# LOC107889553 monodehydroascorbate reductase (NADH), Gossypium hirsutum

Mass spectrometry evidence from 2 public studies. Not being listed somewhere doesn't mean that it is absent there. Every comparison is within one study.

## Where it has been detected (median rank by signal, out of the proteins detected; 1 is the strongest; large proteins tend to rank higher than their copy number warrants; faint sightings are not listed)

* mature pollen	no. 140 of 4400 (1 study)
* pollen, binucleate microspore stage	no. 240 of 4500 (1 study)
* pollen	no. 170 of 810 (1 study)
* anther	no. 370 of 3100 (1 study)
* pollen, uninucleate microspore stage	no. 630 of 4400 (1 study)
* pollen, tetrad stage	no. 630 of 4400 (1 study)
* leaf	no. 2000 of 3000 (1 study)